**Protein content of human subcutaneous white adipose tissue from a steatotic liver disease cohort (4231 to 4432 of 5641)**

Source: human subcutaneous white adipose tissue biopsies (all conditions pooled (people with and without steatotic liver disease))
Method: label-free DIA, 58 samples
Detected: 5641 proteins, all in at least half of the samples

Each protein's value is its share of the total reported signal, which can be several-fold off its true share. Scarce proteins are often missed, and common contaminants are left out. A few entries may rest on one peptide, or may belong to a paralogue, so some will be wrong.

| gene | name | amount (ppm) | seen in |
| --- | --- | --- | --- |
| GOLGA5 | Golgin subfamily A member 5 | 5.3 | 55/58 |
| DAAM1 | Disheveled-associated activator of morphogenesis 1 | 5.3 | 56/58 |
| CTSL | Procathepsin L | 5.3 | 47/58 |
| MRPL9 | Large ribosomal subunit protein bL9m | 5.2 | 50/58 |
| TM9SF2 | Transmembrane 9 superfamily member 2 | 5.2 | 40/58 |
| COMMD4 | COMM domain-containing protein 4 | 5.2 | 54/58 |
| UBE3C | Ubiquitin-protein ligase E3C | 5.2 | 45/58 |
| MRPS16 | Small ribosomal subunit protein bS16m | 5.2 | 33/58 |
| VIPAS39 | Spermatogenesis-defective protein 39 homolog | 5.2 | 52/58 |
| GOLGB1 | Golgin subfamily B member 1 | 5.2 | 58/58 |
| SP1 | Transcription factor Sp1 | 5.2 | 47/58 |
| ZCCHC8 | Zinc finger CCHC domain-containing protein 8 | 5.2 | 54/58 |
| PKP4 | Plakophilin-4 | 5.2 | 57/58 |
| OGFRL1 | Opioid growth factor receptor-like protein 1 | 5.2 | 49/58 |
| PACS1 | Phosphofurin acidic cluster sorting protein 1 | 5.2 | 58/58 |
| CARD19 | Caspase recruitment domain-containing protein 19 | 5.2 | 35/58 |
| AP1S1 | AP-1 complex subunit sigma-1A | 5.2 | 51/58 |
| ITGA3 | Integrin alpha-3 | 5.2 | 56/58 |
| FGD4 | FYVE, RhoGEF and PH domain-containing protein 4 | 5.2 | 54/58 |
| CCZ1B/CCZ1 | Vacuolar fusion protein CCZ1 homolog B | 5.2 | 53/58 |
| EFR3A | Protein EFR3 homolog A | 5.2 | 47/58 |
| MARK3 | MAP/microtubule affinity-regulating kinase 3 | 5.2 | 56/58 |
| CCM2 | Cerebral cavernous malformations 2 protein | 5.2 | 57/58 |
| RWDD4 | RWD domain-containing protein 4 | 5.2 | 32/58 |
| PIP5K1A | Phosphatidylinositol 4-phosphate 5-kinase type-1 alpha | 5.2 | 48/58 |
| SLC14A1 | Urea transporter 1 | 5.2 | 31/58 |
| CLIP2 | CAP-Gly domain-containing linker protein 2 | 5.2 | 58/58 |
| YTHDF2 | YTH domain-containing family protein 2 | 5.2 | 49/58 |
| TRAPPC6B | Trafficking protein particle complex subunit 6B | 5.1 | 31/58 |
| EFL1 | Elongation factor-like GTPase 1 | 5.1 | 54/58 |
| CCDC97 | Coiled-coil domain-containing protein 97 | 5.1 | 49/58 |
| WIPI2 | WD repeat domain phosphoinositide-interacting protein 2 | 5.1 | 53/58 |
| AMOTL2 | Angiomotin-like protein 2 | 5.1 | 58/58 |
| AMPD3 | AMP deaminase 3 | 5.1 | 50/58 |
| ABCD1 | ATP-binding cassette sub-family D member 1 | 5.1 | 52/58 |
| METTL26 | Methyltransferase-like 26 | 5.1 | 53/58 |
| DSG2 | Desmoglein-2 | 5.1 | 57/58 |
| PDCL3 | Phosducin-like protein 3 | 5.1 | 55/58 |
| EVA1B | Protein eva-1 homolog B | 5.1 | 40/58 |
| PEX5 | Peroxisomal targeting signal 1 receptor | 5.1 | 56/58 |
| CAB39L | Calcium-binding protein 39-like | 5.1 | 56/58 |
| KIRREL1 | Kin of IRRE-like protein 1 | 5.1 | 57/58 |
| RAB7B | Ras-related protein Rab-7b | 5.1 | 43/58 |
| PELO | Protein pelota homolog | 5.1 | 55/58 |
| PTGS1 | Prostaglandin G/H synthase 1 | 5.1 | 39/58 |
| FGD5 | FYVE, RhoGEF and PH domain-containing protein 5 | 5.1 | 56/58 |
| ZNF830 | Zinc finger protein 830 | 5.1 | 39/58 |
| WDFY1 | WD repeat and FYVE domain-containing protein 1 | 5.1 | 56/58 |
| ANKS1A | Ankyrin repeat and SAM domain-containing protein 1A | 5.1 | 56/58 |
| NCOA7 | Nuclear receptor coactivator 7 | 5.1 | 58/58 |
| SLC27A4 | Long-chain fatty acid transport protein 4 | 5.1 | 44/58 |
| FOXO1 | Forkhead box protein O1 | 5.1 | 55/58 |
| RAF1 | RAF proto-oncogene serine/threonine-protein kinase | 5.1 | 41/58 |
| ADGRE5 | Adhesion G protein-coupled receptor E5 | 5.1 | 55/58 |
| PRUNE1 | Exopolyphosphatase PRUNE1 | 5.1 | 43/58 |
| OAS3 | 2'-5'-oligoadenylate synthase 3 | 5.1 | 55/58 |
| GAB1 | GRB2-associated-binding protein 1 | 5.1 | 49/58 |
| VMAC | Vimentin-type intermediate filament-associated coiled-coil protein | 5.1 | 43/58 |
| PHAX | Phosphorylated adapter RNA export protein | 5 | 54/58 |
| ELP3 | Elongator complex protein 3 | 5 | 55/58 |
| CUL4B | Cullin-4B | 5 | 57/58 |
| PPP2CB | Serine/threonine-protein phosphatase 2A catalytic subunit beta isoform | 5 | 32/58 |
| MARK2 | Serine/threonine-protein kinase MARK2 | 5 | 49/58 |
| RPRD1A | Regulation of nuclear pre-mRNA domain-containing protein 1A | 5 | 57/58 |
| MAN2B2 | Epididymis-specific alpha-mannosidase | 5 | 50/58 |
| FNDC3A | Fibronectin type-III domain-containing protein 3A | 5 | 53/58 |
| NCBP2 | Nuclear cap-binding protein subunit 2 | 5 | 35/58 |
| MT-ATP8 | ATP synthase F(0) complex subunit 8 | 5 | 33/58 |
| PRKG1 | cGMP-dependent protein kinase 1 | 5 | 55/58 |
| ATG5 | Autophagy protein 5 | 5 | 49/58 |
| COPS7B | COP9 signalosome complex subunit 7b | 5 | 53/58 |
| MRPS18B | Small ribosomal subunit protein mS40 | 5 | 53/58 |
| DNAJC10 | DnaJ homolog subfamily C member 10 | 5 | 47/58 |
| GFER | FAD-linked sulfhydryl oxidase ALR | 5 | 46/58 |
| DDHD2 | Triacylglycerol hydrolase DDHD2 | 5 | 58/58 |
| PAK1 | Serine/threonine-protein kinase PAK 1 | 5 | 54/58 |
| RRM2B | Ribonucleoside-diphosphate reductase subunit M2 B | 5 | 53/58 |
| ARMC10 | Armadillo repeat-containing protein 10 | 5 | 58/58 |
| CBL | E3 ubiquitin-protein ligase CBL | 5 | 55/58 |
| RTF1 | RNA polymerase-associated protein RTF1 homolog | 5 | 34/58 |
| RAB43 | Ras-related protein Rab-43 | 5 | 53/58 |
| TBCE | Tubulin-specific chaperone E | 5 | 56/58 |
| NCOA5 | Nuclear receptor coactivator 5 | 5 | 53/58 |
| NPR1 | Atrial natriuretic peptide receptor 1 | 5 | 58/58 |
| DDX19B | ATP-dependent RNA helicase DDX19B | 5 | 51/58 |
| UNC13B | Protein unc-13 homolog B | 5 | 41/58 |
| RANBP9 | Ran-binding protein 9 | 5 | 44/58 |
| LRMDA | Leucine-rich melanocyte differentiation-associated protein | 5 | 48/58 |
| RNF20 | E3 ubiquitin-protein ligase BRE1A | 5 | 52/58 |
| OAS2 | 2'-5'-oligoadenylate synthase 2 | 5 | 51/58 |
| DMAP1 | DNA methyltransferase 1-associated protein 1 | 5 | 47/58 |
| PUM1 | Pumilio homolog 1 | 5 | 46/58 |
| COL8A1 | Collagen alpha-1(VIII) chain | 5 | 53/58 |
| EI24 | Etoposide-induced protein 2.4 homolog | 5 | 33/58 |
| ARHGEF7 | Rho guanine nucleotide exchange factor 7 | 4.9 | 58/58 |
| CPT1A | Carnitine O-palmitoyltransferase 1, liver isoform | 4.9 | 56/58 |
| CEP170 | Centrosomal protein of 170 kDa | 4.9 | 58/58 |
| MTOR | Serine/threonine-protein kinase mTOR | 4.9 | 58/58 |
| CCDC51 | Mitochondrial potassium channel | 4.9 | 57/58 |
| MYO1F | Unconventional myosin-If | 4.9 | 56/58 |
| IRF9 | Interferon regulatory factor 9 | 4.9 | 39/58 |
| EARS2 | Nondiscriminating glutamyl-tRNA synthetase EARS2, mitochondrial | 4.9 | 55/58 |
| PPP6R2 | Serine/threonine-protein phosphatase 6 regulatory subunit 2 | 4.9 | 39/58 |
| TRIM26 | Tripartite motif-containing protein 26 | 4.9 | 57/58 |
| RBM26 | RNA-binding protein 26 | 4.9 | 58/58 |
| TXLNG | Gamma-taxilin | 4.9 | 51/58 |
| ENTR1 | Endosome-associated-trafficking regulator 1 | 4.9 | 44/58 |
| TLR3 | Toll-like receptor 3 | 4.9 | 56/58 |
| MAPKAPK2 | MAP kinase-activated protein kinase 2 | 4.9 | 53/58 |
| GRN | Progranulin | 4.9 | 37/58 |
| WDR26 | WD repeat-containing protein 26 | 4.9 | 55/58 |
| NDE1 | Nuclear distribution protein nudE homolog 1 | 4.9 | 55/58 |
| FYN | Tyrosine-protein kinase Fyn | 4.9 | 52/58 |
| TCF25 | Ribosome quality control complex subunit TCF25 | 4.9 | 54/58 |
| DOCK1 | Dedicator of cytokinesis protein 1 | 4.9 | 56/58 |
| PRXL2B | Prostamide/prostaglandin F synthase | 4.9 | 55/58 |
| C1orf226 | Uncharacterized protein C1orf226 | 4.9 | 35/58 |
| HSPBP1 | Hsp70-binding protein 1 | 4.9 | 57/58 |
| TBCC | Tubulin-specific chaperone C | 4.9 | 41/58 |
| PAAF1 | Proteasomal ATPase-associated factor 1 | 4.9 | 49/58 |
| STARD7 | StAR-related lipid transfer protein 7, mitochondrial | 4.8 | 43/58 |
| MYZAP | Myocardial zonula adherens protein | 4.8 | 58/58 |
| CNDP1 | Beta-Ala-His dipeptidase | 4.8 | 55/58 |
| SLC25A46 | Mitochondrial outer membrane protein SLC25A46 | 4.8 | 45/58 |
| PNPLA6 | Patatin-like phospholipase domain-containing protein 6 | 4.8 | 53/58 |
| BCR | Breakpoint cluster region protein | 4.8 | 57/58 |
| ATXN10 | Ataxin-10 | 4.8 | 56/58 |
| SRGAP2 | SLIT-ROBO Rho GTPase-activating protein 2 | 4.8 | 58/58 |
| PPP2R5C | Serine/threonine-protein phosphatase 2A 56 kDa regulatory subunit gamma isoform | 4.8 | 50/58 |
| RAI14 | Ankycorbin | 4.8 | 57/58 |
| PPP1R8 | Nuclear inhibitor of protein phosphatase 1 | 4.8 | 51/58 |
| LGALS8 | Galectin-8 | 4.8 | 53/58 |
| ARAP1 | Arf-GAP with Rho-GAP domain, ANK repeat and PH domain-containing protein 1 | 4.8 | 56/58 |
| MX1 | Interferon-induced GTP-binding protein Mx1 | 4.8 | 58/58 |
| TFCP2 | Alpha-globin transcription factor CP2 | 4.8 | 50/58 |
| PPP4R2 | Serine/threonine-protein phosphatase 4 regulatory subunit 2 | 4.8 | 54/58 |
| RTN4IP1 | NAD(P)H oxidoreductase RTN4IP1, mitochondrial | 4.8 | 40/58 |
| ARMCX2 | Armadillo repeat-containing X-linked protein 2 | 4.8 | 56/58 |
| PDCL | Phosducin-like protein | 4.8 | 35/58 |
| SAMD1 | Sterile alpha motif domain-containing protein 1 | 4.8 | 45/58 |
| MICALL1 | MICAL-like protein 1 | 4.8 | 52/58 |
| CPSF1 | Cleavage and polyadenylation specificity factor subunit 1 | 4.8 | 43/58 |
| ANKRD40 | Ankyrin repeat domain-containing protein 40 | 4.8 | 53/58 |
| HARS2 | Histidine--tRNA ligase, mitochondrial | 4.8 | 38/58 |
| RPTOR | Regulatory-associated protein of mTOR | 4.8 | 54/58 |
| TRAF6 | TNF receptor-associated factor 6 | 4.8 | 42/58 |
| GYPA | Glycophorin-A | 4.8 | 43/58 |
| MMS19 | MMS19 nucleotide excision repair protein homolog | 4.7 | 49/58 |
| TMEM160 | Transmembrane protein 160 | 4.7 | 32/58 |
| APOBR | Apolipoprotein B receptor | 4.7 | 42/58 |
| YIF1B | Protein YIF1B | 4.7 | 45/58 |
| GP5 | Platelet glycoprotein V | 4.7 | 55/58 |
| TRIM22 | E3 ubiquitin-protein ligase TRIM22 | 4.7 | 50/58 |
| RFC2 | Replication factor C subunit 2 | 4.7 | 41/58 |
| ANGPTL4 | Angiopoietin-related protein 4 | 4.7 | 52/58 |
| RNF213 | E3 ubiquitin-protein ligase RNF213 | 4.7 | 55/58 |
| WWTR1 | WW domain-containing transcription regulator protein 1 | 4.7 | 40/58 |
| FAM180B | Protein FAM180B | 4.7 | 53/58 |
| PDZD2 | PDZ domain-containing protein 2 | 4.7 | 58/58 |
| TRIM21 | E3 ubiquitin-protein ligase TRIM21 | 4.7 | 46/58 |
| SCYL1 | N-terminal kinase-like protein | 4.7 | 50/58 |
| DNM3 | Dynamin-3 | 4.7 | 50/58 |
| TCIRG1 | V-type proton ATPase 116 kDa subunit a 3 | 4.7 | 36/58 |
| NMRK1 | Nicotinamide riboside kinase 1 | 4.7 | 37/58 |
| NCDN | Neurochondrin | 4.7 | 40/58 |
| STX2 | Syntaxin-2 | 4.7 | 37/58 |
| EOGT | EGF domain-specific O-linked N-acetylglucosamine transferase | 4.7 | 55/58 |
| TNFSF13 | Tumor necrosis factor ligand superfamily member 13 | 4.7 | 43/58 |
| TMTC3 | Protein O-mannosyl-transferase TMTC3 | 4.7 | 49/58 |
| GID8 | Glucose-induced degradation protein 8 homolog | 4.7 | 56/58 |
| KIFBP | KIF-binding protein | 4.7 | 52/58 |
| FMR1 | Fragile X messenger ribonucleoprotein 1 | 4.6 | 51/58 |
| EIF4E2 | Eukaryotic translation initiation factor 4E type 2 | 4.6 | 56/58 |
| SIL1 | Nucleotide exchange factor SIL1 | 4.6 | 50/58 |
| ASH2L | Set1/Ash2 histone methyltransferase complex subunit ASH2 | 4.6 | 58/58 |
| PDZD11 | PDZ domain-containing protein 11 | 4.6 | 44/58 |
| DHRS3 | Short-chain dehydrogenase/reductase 3 | 4.6 | 50/58 |
| UBE2F | NEDD8-conjugating enzyme UBE2F | 4.6 | 34/58 |
| MT-ND5 | NADH-ubiquinone oxidoreductase chain 5 | 4.6 | 40/58 |
| NOP2 | 28S rRNA (cytosine(4447)-C(5))-methyltransferase | 4.6 | 56/58 |
| TLE1 | Transducin-like enhancer protein 1 | 4.6 | 40/58 |
| BET1 | BET1 homolog | 4.6 | 45/58 |
| EEFSEC | Selenocysteine-specific elongation factor | 4.6 | 53/58 |
| SETMAR | Histone-lysine N-methyltransferase SETMAR | 4.6 | 41/58 |
| SAMD4A | Protein Smaug homolog 1 | 4.6 | 51/58 |
| CHORDC1 | Cysteine and histidine-rich domain-containing protein 1 | 4.6 | 56/58 |
| PYROXD2 | Pyridine nucleotide-disulfide oxidoreductase domain-containing protein 2 | 4.6 | 40/58 |
| GPAA1 | GPI-anchor transamidase component GPAA1 | 4.6 | 40/58 |
| P4HA2 | Prolyl 4-hydroxylase subunit alpha-2 | 4.6 | 40/58 |
| ATF7IP | Activating transcription factor 7-interacting protein 1 | 4.6 | 33/58 |
| ZFYVE16 | Zinc finger FYVE domain-containing protein 16 | 4.6 | 57/58 |
| STK3 | Serine/threonine-protein kinase 3 | 4.6 | 54/58 |
| BOD1L1 | Biorientation of chromosomes in cell division protein 1-like 1 | 4.6 | 56/58 |
| HBS1L | HBS1-like protein | 4.6 | 55/58 |
| CDC73 | Parafibromin | 4.6 | 58/58 |
| GULP1 | PTB domain-containing engulfment adapter protein 1 | 4.6 | 33/58 |
| UBE4B | Ubiquitin conjugation factor E4 B | 4.6 | 48/58 |
| TMEM33 | Transmembrane protein 33 | 4.6 | 50/58 |
| MRPS5 | Small ribosomal subunit protein uS5m | 4.6 | 49/58 |
| ATG9A | Autophagy-related protein 9A | 4.6 | 52/58 |
| ADNP | Activity-dependent neuroprotector homeobox protein | 4.6 | 53/58 |
| HTT | Huntingtin | 4.6 | 57/58 |